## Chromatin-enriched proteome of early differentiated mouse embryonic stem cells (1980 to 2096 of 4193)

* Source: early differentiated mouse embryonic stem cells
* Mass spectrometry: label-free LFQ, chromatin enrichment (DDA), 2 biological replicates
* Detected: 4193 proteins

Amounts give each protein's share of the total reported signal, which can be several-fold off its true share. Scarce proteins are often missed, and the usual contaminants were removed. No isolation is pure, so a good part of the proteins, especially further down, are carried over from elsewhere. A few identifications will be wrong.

Glutathione reductase, mitochondrial (Gsr): 38 ppm, known location: mitochondrion and cytoplasm; Acetoacetyl-CoA synthetase (Aacs): 38 ppm, known location: cytoplasm and cytosol; Cyclin-dependent kinase 2-associated protein 1 (Cdk2ap1): 38 ppm, known location: nucleus and chromosome; Transportin-2 (Tnpo2): 38 ppm, known location: cytoplasm and nucleus; Vacuolar protein-sorting-associated protein 36 (Vps36): 38 ppm, known location: cytoplasm and endosome; Annexin A4 (Anxa4): 38 ppm, known location: zymogen granule membrane; Transcription factor 12 (Tcf12): 38 ppm, known location: nucleus; Integrator complex assembly factor BRAT1 (Brat1): 37 ppm, known location: nucleus and cytoplasm; Rab GTPase-binding effector protein 1 (Rabep1): 37 ppm, known location: cytoplasm and early endosome; Zinc finger protein 518B (Znf518b): 37 ppm, known location: nucleus; Bromodomain-containing protein 9 (Brd9): 37 ppm, known location: nucleus; Ras-related protein Rab-11B (Rab11b/Rab11a): 37 ppm, known location: recycling endosome membrane and cytoplasmic vesicle; PHD finger protein 21A (Phf21a): 37 ppm, known location: nucleus; CLIP-associating protein 2 (Clasp2): 37 ppm, known location: cytoplasm and cytoskeleton; Methionine aminopeptidase 1 (Metap1): 37 ppm, known location: cytoplasm; Immunoglobulin-binding protein 1 (Igbp1): 37 ppm, known location: cytoplasm; Cell division cycle protein 27 homolog (Cdc27): 37 ppm, known location: nucleus and cytoplasm; U3 small nucleolar RNA-associated protein 14 homolog B (Utp14b): 37 ppm, known location: nucleus and nucleolus; Protein DDI1 homolog 2 (Ddi2): 37 ppm, known location: cytoplasm and cytosol; Eukaryotic translation initiation factor 3 subunit K (Eif3k): 37 ppm, known location: nucleus and cytoplasm; Nuclear exosome regulator NRDE2 (Nrde2): 37 ppm, known location: nucleus and nucleolus.
Death domain-associated protein 6 (Daxx): 37 ppm, known location: cytoplasm and nucleus; N-alpha-acetyltransferase 15, NatA auxiliary subunit (Naa15): 37 ppm, known location: cytoplasm and nucleus; SRSF protein kinase 1 (Srpk1): 37 ppm, known location: cytoplasm and nucleus; 3-hydroxyacyl-CoA dehydrogenase type-2 (Hsd17b10): 37 ppm, known location: mitochondrion; DNA-3-methyladenine glycosylase (Mpg): 37 ppm, known location: cytoplasm and mitochondrion; DNA repair endonuclease XPF (Ercc4): 37 ppm, known location: nucleus and chromosome; Little elongation complex subunit 1 (Ice1): 37 ppm, known location: nucleus and cajal body; Kinesin-like protein KIF15 (Kif15): 37 ppm, known location: cytoplasm and cytoskeleton; Mis18-binding protein 1 (Mis18bp1): 37 ppm, known location: nucleus and chromosome; Phosphomevalonate kinase (Pmvk): 37 ppm, known location: cytoplasm and cytosol; Polyadenylate-binding protein (Pabpc4): 37 ppm; Transcriptional coactivator YAP1 (Yap1): 36 ppm, known location: cytoplasm and nucleus; NF-kappa-B-repressing factor (Nkrf): 36 ppm, known location: nucleus and nucleolus; GON-4-like protein (Gon4l): 36 ppm, known location: nucleus; Sorting nexin-3 (Snx3): 36 ppm, known location: early endosome and cytoplasmic vesicle; Cytosolic 10-formyltetrahydrofolate dehydrogenase (Aldh1l1): 36 ppm, known location: cytoplasm and cytosol; CLIP-associating protein 1 (Clasp1): 36 ppm, known location: cytoplasm and cytoskeleton; Coiled-coil domain-containing protein 137 (Ccdc137): 36 ppm, known location: chromosome; Copine-1 (Cpne1): 36 ppm, known location: nucleus and cytoplasm; E3 ubiquitin-protein ligase RNF114 (Rnf114): 36 ppm, known location: cytoplasm and nucleus; Citrate synthase, mitochondrial (Cs): 36 ppm, known location: mitochondrion.
Coatomer subunit gamma-2 (Copg2): 36 ppm, known location: cytoplasm and cytosol; PHD finger protein 12 (Phf12): 36 ppm, known location: nucleus; Cytosol aminopeptidase (Lap3): 36 ppm, known location: cytoplasm; FAS-associated factor 1 (Faf1): 36 ppm, known location: nucleus; 26S proteasome non-ATPase regulatory subunit 7 (Psmd7): 36 ppm; Erlin-2 (Erlin2): 36 ppm, known location: endoplasmic reticulum; Exosome complex exonuclease RRP42 (Exosc7): 36 ppm, known location: nucleus and nucleolus; Kinesin-like protein KIF11 (Kif11): 36 ppm, known location: cytoplasm and cytoskeleton; Ras suppressor protein 1 (Rsu1): 36 ppm; Zinc finger protein 808 (Zfp808): 36 ppm; Rabankyrin-5 (Ankfy1): 36 ppm, known location: cytoplasm and endosome membrane; Tonsoku-like protein (Tonsl): 36 ppm, known location: nucleus and chromosome; Tubulin beta-6 chain (Tubb6): 36 ppm, known location: cytoplasm and cytoskeleton; Alpha-1,3/1,6-mannosyltransferase ALG2 (Alg2): 35 ppm, known location: endoplasmic reticulum; Endophilin-A2 (Sh3gl1): 35 ppm, known location: cytoplasm and early endosome membrane; Rho guanine nucleotide exchange factor 2 (Arhgef2): 35 ppm, known location: cytoplasm and cytoskeleton; Adenine phosphoribosyltransferase (Aprt): 35 ppm, known location: cytoplasm; Exocyst complex component 4 (Exoc4): 35 ppm, known location: midbody and midbody ring; Protein transport protein Sec16A (Sec16a): 35 ppm, known location: endoplasmic reticulum and Golgi; Kinesin light chain 1 (Klc1): 35 ppm, known location: cell projection and growth cone; Terminal nucleotidyltransferase 4B (Tent4b): 35 ppm, known location: nucleus and nucleolus.
DNA annealing helicase and endonuclease ZRANB3 (Zranb3): 35 ppm, known location: nucleus and chromosome; Ankyrin repeat domain-containing protein 11 (Ankrd11): 35 ppm, known location: nucleus; LanC-like protein 2 (Lancl2): 35 ppm, known location: nucleus and cytoplasm; Dynein axonemal assembly factor 5 (Dnaaf5): 35 ppm, known location: cytoplasm and cytoplasmic granule; Pyrroline-5-carboxylate reductase 2 (Pycr2): 35 ppm, known location: cytoplasm and mitochondrion; Proteasome activator complex subunit 1 (Psme1): 35 ppm; ARF GTPase-activating protein GIT1 (Git1): 35 ppm, known location: cytoplasm and presynapse; 60S ribosomal export protein NMD3 (Nmd3): 35 ppm, known location: cytoplasm and nucleus; Platelet-activating factor acetylhydrolase IB subunit alpha1 (Pafah1b3): 35 ppm, known location: cytoplasm; SEC24 homolog C, COPII coat complex component (Sec24c): 35 ppm; Glutamate--cysteine ligase regulatory subunit (Gclm): 35 ppm; H/ACA ribonucleoprotein complex subunit 3 (Nop10): 35 ppm, known location: nucleus and nucleolus; Proteasome subunit alpha type-6 (Psma6): 35 ppm, known location: cytoplasm and nucleus; Ras GTPase-activating protein-binding protein 2 (G3bp2): 35 ppm, known location: cytoplasm and stress granule; Eukaryotic translation initiation factor 5B (Eif5b): 35 ppm, known location: cytoplasm; TRIO and F-actin-binding protein (Triobp): 35 ppm, known location: nucleus and cytoplasm; Protein argonaute-2 (Ago2): 35 ppm, known location: cytoplasm and p-body; Tyrosyl-DNA phosphodiesterase 2 (Tdp2): 35 ppm, known location: nucleus and pml body; Integrator complex subunit 14 (Ints14): 35 ppm, known location: nucleus; Melanoma-associated antigen D1 (Maged2): 34 ppm; Carbonyl reductase [NADPH] 3 (Cbr3): 34 ppm, known location: cytoplasm.
Treslin (Ticrr): 34 ppm, known location: nucleus; Protein dpy-30 homolog (Dpy30): 34 ppm, known location: nucleus and Golgi; E3 ubiquitin-protein ligase CHIP (Stub1): 34 ppm, known location: cytoplasm and nucleus; Thioredoxin-like protein 4A (Txnl4a): 34 ppm, known location: nucleus; Ethanolamine-phosphate cytidylyltransferase (Pcyt2): 34 ppm; Protein diaphanous homolog 1 (Diaph1): 34 ppm, known location: cell membrane and cell projection; Adenylosuccinate lyase (Adsl): 34 ppm; Methylcytosine dioxygenase TET2 (Tet2): 34 ppm, known location: nucleus and chromosome; E3 SUMO-protein ligase ZNF451 (Znf451): 34 ppm, known location: nucleus and pml body; Ubiquitin-conjugating enzyme E2 Z (Ube2z): 34 ppm, known location: cytoplasm and nucleus; Dipeptidyl peptidase 3 (Dpp3): 34 ppm, known location: cytoplasm and cytosol; Aladin (Aaas): 34 ppm, known location: nucleus and nuclear pore complex; Transcription initiation factor TFIID subunit 9 (Taf9/Taf9b): 34 ppm, known location: nucleus; rRNA-processing protein FCF1 homolog (Fcf1): 34 ppm, known location: nucleus and nucleolus; Glutamine--fructose-6-phosphate aminotransferase [isomerizing] 1 (Gfpt1): 34 ppm; Rho-associated protein kinase 2 (Rock2): 34 ppm, known location: cytoplasm and cell membrane; Chromobox protein homolog 2 (Cbx2): 34 ppm, known location: nucleus and chromosome; Activity-dependent neuroprotector homeobox protein 2 (Adnp2): 34 ppm, known location: nucleus; Lanosterol 14-alpha demethylase (Cyp51a1): 34 ppm, known location: endoplasmic reticulum and microsome membrane; Pyruvate dehydrogenase E1 component subunit alpha, somatic form, mitochondrial (Pdha1): 34 ppm, known location: mitochondrion; Elongin-B (Elob): 34 ppm, known location: nucleus.
Uncharacterized protein C19orf47 homolog (2310022A10Rik): 34 ppm; Dolichyl-diphosphooligosaccharide--protein glycosyltransferase subunit STT3A (Stt3a): 34 ppm, known location: endoplasmic reticulum; THO complex subunit 3 (Thoc3): 34 ppm, known location: nucleus; E3 ubiquitin-protein ligase Rnf220 (Rnf220): 34 ppm, known location: cytoplasm and nucleus; Kinesin-like protein KIF18B (Kif18b): 34 ppm, known location: nucleus and cytoplasm; BRCA1-associated RING domain protein 1 (Bard1): 34 ppm, known location: nucleus and cytoplasm; Monofunctional C1-tetrahydrofolate synthase, mitochondrial (Mthfd1l): 34 ppm, known location: mitochondrion; Transcription elongation factor SPT4-B (Supt4h1b/Supt4h1a): 33 ppm, known location: nucleus; ATP-binding cassette sub-family F member 1 (Abcf1): 33 ppm, known location: cytoplasm and nucleus; Leucine-rich repeat-containing protein 47 (Lrrc47): 33 ppm; Double-stranded RNA-specific adenosine deaminase (Adar): 33 ppm, known location: cytoplasm and nucleus; Protein TASOR 2 (Tasor2): 33 ppm.